== RBM47 (RNA-binding protein 47), Homo sapiens (entries 1 to 212 of 424) ==

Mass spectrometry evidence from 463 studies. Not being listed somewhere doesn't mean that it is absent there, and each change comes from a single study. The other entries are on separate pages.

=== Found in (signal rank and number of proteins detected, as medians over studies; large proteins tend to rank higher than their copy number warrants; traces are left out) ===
IGROV1 cells; rank 440 of 5200 (1 study)
Panc 10.05 cells; rank 640 of 5500 (1 study)
CaOV3 cells; rank 670 of 5000 (1 study)
induced hepatocytes; rank 840 of 5900 (1 study)
jejunal enterocytes; rank 890 of 6200 (1 study)
NIH:OVCAR-3 cells; rank 800 of 4900 (1 study)
GP2d cells; rank 940 of 6200 (1 study)
LS180 cells; rank 1300 of 11000 (1 study)
intestinal organoid monolayers (Homo sapiens with microbial community); rank 1000 of 6300 (1 study)
LS174T cells; rank 890 of 4700 (2 studies, 830 to 960)
SW1463 cells; rank 1200 of 8600 (1 study)
HCCLM3 cells; rank 1000 of 5800 (1 study)
NCI-H1568 cells; rank 1100 of 7200 (1 study)
KM12 cells; rank 1100 of 6700 (1 study)
NUGC cells; rank 640 of 2200 (1 study)
jejunal mucosa; rank 1100 of 6400 (1 study)
H441 cells; rank 1200 of 7600 (3 studies, 1000 to 1200)
LS1034 cells; rank 1300 of 7900 (1 study)
ES-2 cells; rank 1000 of 4800 (1 study)
SW1710 cells; rank 730 of 2500 (1 study)
intestine; rank 760 of 2600 (1 study)
A549-hACE2 cells; rank 1300 of 6700 (1 study)
kidney tubulointerstitium; rank 1300 of 6800 (1 study)
TT cells; rank 1400 of 8100 (1 study)
ileal surface epithelium; rank 500 of 1100 (1 study)
jejunal enteroids; rank 1300 of 6700 (1 study)
ileum; rank 950 of 3500 (1 study)
A549-hACE2 cells (Homo sapiens with Severe acute respiratory syndrome coronavirus 2); rank 1300 of 6700 (1 study)
OVSAHO cells; rank 1200 of 5000 (1 study)
colon goblet cells; rank 1400 of 6800 (1 study)
esophagus; rank 1200 of 4600 (4 studies, 920 to 1800)
colon mucosa; rank 1100 of 3700 (4 studies, 780 to 1900)
HMy2.C1R cells; rank 1600 of 7700 (1 study)
urothelial tumoroids; rank 1100 of 3800 (1 study)
NCI-H660 cells; rank 1700 of 9500 (1 study)
kidney cortex; rank 1200 of 4600 (2 studies, 1200 to 1300)
SU.86.86 cells; rank 1600 of 7900 (1 study)
lung adenocarcinoma cells; rank 1600 of 7100 (2 studies, 1200 to 2000)
BT12 cells; rank 910 of 2400 (1 study)
prostate tumor orthograft (Homo sapiens with Mus musculus); rank 1000 of 3000 (1 study)
HPAC cells; rank 1500 of 6100 (1 study)
ACH-3P cells; rank 970 of 2600 (1 study)
kidney tubules; rank 1400 of 5000 (1 study)
THP-1 macrophages (Homo sapiens with Vaccinia virus); rank 1600 of 7200 (1 study)
sputum; rank 890 of 2000 (1 study)
KURAMOCHI cells; rank 1400 of 5100 (1 study)
RT-112 cells; rank 1000 of 2600 (2 studies, 930 to 1100)
AsPC-1 cells; rank 1300 of 4000 (3 studies, 1200 to 1700)
ovarian carcinoma; rank 1400 of 4400 (1 study)
KM12C cells; rank 1700 of 6800 (1 study)
transplanted colon organoids; rank 1500 of 4700 (1 study)
OE33 cells; rank 1400 of 4600 (2 studies, 910 to 2000)
prostate cancer organoids; rank 1800 of 7100 (1 study)
Capan-2 cells; rank 1500 of 4900 (1 study)
A549 cells (Homo sapiens with Simian adenovirus Y25 with Severe acute respiratory syndrome coronavirus 2); rank 1700 of 6400 (1 study)
prostate; rank 1500 of 4700 (2 studies)
microglia; rank 1900 of 7200 (1 study)
Ishikawa cells; rank 1600 of 5400 (2 studies, 1200 to 2000)
HT-29 cells; rank 1900 of 7100 (6 studies, 1000 to 2700)
gastric cancer cell lines; rank 1900 of 7500 (1 study)
MKN cells; rank 1100 of 2200 (1 study)
RMG-1 cells; rank 1100 of 2500 (1 study)
colorectal cancer organoids; rank 1800 of 6200 (3 studies, 1400 to 1900)
BT-20 cells; rank 1800 of 6000 (2 studies, 1700 to 1800)
Huh1 cells; rank 1700 of 5900 (2 studies, 1600 to 1800)
Calu-3 cells (Homo sapiens with Severe acute respiratory syndrome coronavirus 2); rank 1900 of 7400 (4 studies, 1600 to 2200)
pancreas; rank 1500 of 4400 (4 studies, 1300 to 2600)
KM12L4a cells; rank 1700 of 5600 (1 study)
Calu-3 cells; rank 2000 of 7400 (2 studies, 1800 to 2200)
patient-derived tumoroids; rank 1900 of 6600 (1 study)
intestinal epithelial cell monolayers; rank 1700 of 5500 (1 study)
trophoblast stem cells; rank 1700 of 5200 (2 studies, 1500 to 1900)
urothelial tumor cells; rank 1400 of 3700 (1 study)
ascending colon; rank 1100 of 2300 (1 study)
breast tumor; rank 1600 of 4100 (7 studies, 1400 to 3000)
low-grade serous ovarian cancer cells; rank 1400 of 3400 (1 study)
Hep3B2.1-7 cells; rank 2000 of 6600 (1 study)
blastocyst; rank 1900 of 5800 (1 study)
exocrine pancreas; rank 1900 of 5800 (2 studies, 1600 to 2200)
pancreatic duct-like organoids; rank 1800 of 5200 (2 studies, 1400 to 2200)
enteroids; rank 2000 of 6300 (1 study)
VCaP cells; rank 2000 of 6300 (2 studies, 1600 to 2400)
embryonic stem cells; rank 2100 of 7100 (4 studies, 1800 to 5500)
monocyte-derived macrophages; rank 1900 of 5700 (7 studies, 1200 to 3400)
MCF7 and T47D cells; rank 2200 of 7400 (1 study)
A549-ACE2 cells; rank 2000 of 6000 (2 studies, 1600 to 2400)
placenta barrier model; rank 2200 of 7000 (1 study)
lung; rank 2000 of 5800 (5 studies, 1400 to 3800)
adrenal gland; rank 2000 of 6300 (3 studies, 1200 to 3200)
NCI-H292 cells; rank 2000 of 6000 (1 study)
ovarian tumor; rank 2200 of 7300 (3 studies, 2000 to 3200)
SKOV3-IP1 cells; rank 2000 of 6300 (1 study)
A549 cells; rank 2100 of 6500 (23 studies, middle half 1700 to 2600)
22Rv1 cells; rank 2100 of 6300 (4 studies, 1300 to 3200)
colon organoids; rank 1500 of 3300 (3 studies, 1200 to 1900)
KM12SM cells; rank 2100 of 6700 (1 study)
pancreatic β-like cell spheroids; rank 1300 of 2400 (1 study)
DLD-1 cells; rank 1700 of 4200 (8 studies, middle half 1100 to 2200)
primary hepatocytes; rank 1900 of 5400 (2 studies, 1900 to 2000)
pancreatic islets; rank 1800 of 4700 (3 studies)
circulating osteoprogenitor cells; rank 1400 of 2900 (1 study)
exocrine pancreas parenchyma; rank 2000 of 5900 (1 study)
Caco-2 cells (Homo sapiens with Severe acute respiratory syndrome coronavirus 2); rank 1900 of 5100 (4 studies, 1800 to 2700)
Caco-2 cells; rank 1900 of 4900 (6 studies, 1200 to 4300)
kidney; rank 1600 of 3600 (6 studies, 680 to 1900)
NCI-H929 cells; rank 2500 of 8500 (1 study)
THP-1 cells; rank 1900 of 5000 (4 studies, 640 to 2700)
renal proximal tubular epithelial cells (Homo sapiens with BK polyomavirus); rank 2400 of 7500 (1 study)
granulosa cells; rank 2000 of 5200 (2 studies, 1900 to 2000)
PL45 cells; rank 1400 of 2500 (1 study)
renal proximal tubular epithelial cells; rank 2400 of 7500 (1 study)
A-498 cells; rank 2400 of 7400 (1 study)
HD-MB03 cells; rank 1800 of 4300 (2 studies, 1000 to 2600)
JHOC-5 cells; rank 2300 of 6900 (2 studies, 950 to 3700)
NUGC-4 cells; rank 1400 of 2300 (1 study)
proximal tubular epithelial cells; rank 2300 of 6400 (1 study)
HCT-15 cells; rank 2100 of 5400 (1 study)
OECM-1 cells; rank 2300 of 6700 (1 study)
tumor-associated macrophages; rank 2000 of 4700 (2 studies, 1500 to 2400)
SW48 cells; rank 1700 of 3400 (1 study)
LNCaP cells; rank 2200 of 6000 (7 studies, 690 to 2500)
A549-ACE2 cells (Homo sapiens with Severe acute respiratory syndrome coronavirus 2); rank 2200 of 6000 (2 studies, 1900 to 2600)
colorectal tumor; rank 1800 of 4000 (5 studies, 1700 to 2300)
naive pluripotent stem cells; rank 1900 of 4300 (1 study)
epidermis; rank 1300 of 1900 (1 study)
liver metastasis; rank 2500 of 7000 (1 study)
SNU-423 cells; rank 2400 of 6600 (1 study)
pancreatic tumor epithelium; rank 1700 of 3200 (1 study)
induced pluripotent stem cells; rank 2600 of 7700 (14 studies, middle half 2300 to 3400)
OE19 cells; rank 1700 of 3200 (1 study)
A549 cells (Homo sapiens with Influenza B virus); rank 2200 of 5300 (1 study)
cervical squamous cell carcinoma cells; rank 2400 of 6300 (1 study)
skin organoid epidermis; rank 2600 of 7100 (1 study)
BT-474 cells; rank 2300 of 5800 (4 studies, 980 to 2900)
nasal epithelium ALI culture; rank 2000 of 4300 (1 study)
MCF-7 cells; rank 2300 of 5600 (24 studies, middle half 1700 to 2800)
retinal pigment epithelium; rank 2600 of 7100 (1 study)
UMRC-2 cells; rank 1500 of 2400 (1 study)
breast; rank 2400 of 5900 (1 study)
A549 cells (Homo sapiens with Influenza A virus); rank 2600 of 7100 (4 studies, 2000 to 3000)
rectal cancer; rank 2000 of 4000 (1 study)
ARPE-19 cells; rank 2800 of 8300 (1 study)
bronchial epithelial cells (Homo sapiens with Severe acute respiratory syndrome coronavirus 2); rank 2300 of 5400 (1 study)
pleura; rank 2300 of 5500 (1 study)
SK-BR-3 cells; rank 2300 of 5700 (2 studies, 1500 to 3200)
SNU-C5 cells (Homo sapiens with Escherichia coli); rank 3000 of 9100 (1 study)
HPAF-II cells; rank 1900 of 3800 (2 studies, 1800 to 2100)
OVCAR-3 cells; rank 2900 of 8700 (2 studies, 1800 to 4100)
lung tumor; rank 2200 of 4700 (5 studies, 1400 to 2700)
MDA-MB-231 cells; rank 2600 of 6600 (7 studies, 1300 to 5100)
bone marrow plasma cells; rank 2400 of 5900 (1 study)
esophageal epithelium; rank 1600 of 2500 (1 study)
prostate cancer cells; rank 3100 of 9600 (1 study)
thyroid gland; rank 2000 of 4100 (2 studies, 1700 to 2400)
A549 cells (Homo sapiens with Severe acute respiratory syndrome coronavirus 2); rank 2100 of 4500 (3 studies, 1400 to 2200)
organotypic epidermis; rank 2600 of 6700 (1 study)
choroid plexus organoids; rank 2500 of 6300 (1 study)
colon; rank 2100 of 4400 (5 studies, 1400 to 2600)
nasal epithelium ALI culture (Homo sapiens with Severe acute respiratory syndrome coronavirus 2); rank 2100 of 4300 (1 study)
H9 embryonic stem cells; rank 2200 of 4600 (1 study)
macrophages; rank 2000 of 3900 (1 study)
honeycomb cyst airway; rank 1900 of 3500 (1 study)
SNU-C5 cells; rank 2900 of 8000 (1 study)
HSC-6 cells; rank 1800 of 3200 (1 study)
T47D cells; rank 2300 of 5200 (6 studies, 1300 to 3800)
MDA-MB-468 cells; rank 2600 of 6200 (4 studies, 2100 to 3700)
bronchial epithelial cells (Homo sapiens with Severe acute respiratory syndrome-related coronavirus); rank 2400 of 5400 (1 study)
iPSC-derived microglia; rank 2700 of 6500 (3 studies, 2100 to 3600)
cerebral organoids; rank 2700 of 6500 (4 studies, 1900 to 3800)
MFM223 and MDA-MB-231 cells; rank 2800 of 6900 (1 study)
THP-1 macrophages; rank 2500 of 5500 (6 studies, 1800 to 2900)
KYSE-270 cells; rank 3000 of 8300 (1 study)
MDA-MB-415 cells; rank 2100 of 4000 (1 study)
D283 Med cells; rank 3300 of 9600 (1 study)
A549-ACE2 cells (Homo sapiens with Severe acute respiratory syndrome-related coronavirus); rank 2600 of 5700 (1 study)
LNCaP AI cells; rank 2800 of 6700 (1 study)
iPSC-derived macrophages; rank 2500 of 5300 (3 studies, 2200 to 3000)
BT-549 cells; rank 2600 of 5900 (2 studies, 2000 to 3200)
Huh7 cells (Homo sapiens with SARS coronavirus); rank 2800 of 6500 (1 study)
monocytes; rank 2100 of 3900 (1 study)
cancer cell lines; rank 2800 of 6600 (1 study)
pancreatic cancer cell lines; rank 2000 of 3500 (1 study)
AGS cells; rank 2500 of 5300 (3 studies, 1800 to 3400)
hepatic progenitor cells; rank 2000 of 3400 (1 study)
brain organoids (Homo sapiens with Oropouche virus); rank 2500 of 5200 (1 study)
placental villi (Homo sapiens with Zika virus); rank 2000 of 3200 (1 study)
placental villi; rank 2000 of 3200 (1 study)
tumor; rank 2800 of 6200 (1 study)
HCC1937 cells; rank 2300 of 4100 (1 study)
ovarian clear cell carcinoma cells; rank 2800 of 6100 (1 study)
H1944 cells; rank 1900 of 2700 (1 study)
MM.1S cells; rank 3000 of 6800 (5 studies, 2100 to 3500)
A431 cells; rank 3200 of 8000 (2 studies, 2900 to 3600)
cultured cancer cells; rank 3400 of 8300 (1 study)
H226 cells; rank 2100 of 3100 (1 study)
hESC-derived organoids; rank 3100 of 7200 (1 study)
A549 cells (Homo sapiens with Human adenovirus C serotype 5); rank 2800 of 5600 (1 study)
nasal mucosa; rank 2400 of 4000 (1 study)
sperm; rank 3100 of 6800 (2 studies, 1600 to 4700)
Huh7 cells; rank 3200 of 7400 (9 studies, middle half 2700 to 3600)
hepatocytes; rank 2600 of 4800 (2 studies, 2300 to 2900)
iPSC-derived cardiomyocytes; rank 3500 of 8600 (2 studies)
low-grade serous ovarian carcinoma cell lines; rank 2800 of 5500 (1 study)
bronchial epithelial cells; rank 2800 of 5500 (1 study)
colorectal adenoma; rank 2800 of 5200 (2 studies, 2100 to 3500)
PEO1 cells; rank 3000 of 6300 (1 study)
SW620 cells; rank 3100 of 6500 (5 studies, 1600 to 4300)
mature monocyte-derived dendritic cells; rank 2400 of 3800 (1 study)
foreskin fibroblasts; rank 3700 of 8800 (1 study)
N/TERT-1 keratinocytes; rank 3200 of 6900 (1 study)
liver spheroids; rank 3000 of 5900 (1 study)
mammary epithelial and breast cancer cell lines; rank 2600 of 4300 (1 study)